RNA helicase (5572595), Aedes aegypti [Q16UG1]

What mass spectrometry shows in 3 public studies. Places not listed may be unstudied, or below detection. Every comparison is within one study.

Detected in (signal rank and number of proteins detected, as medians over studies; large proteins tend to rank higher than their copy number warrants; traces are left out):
* testis (Aedes aegypti with Wolbachia pipientis) — no. 990 of 2400 (1 study)
* midgut — no. 1300 of 2900 (1 study)
* Aag-2 cells (Aedes aegypti with Chikungunya virus) — no. 860 of 1300 (1 study)
* Aag-2 cells — no. 980 of 1400 (1 study)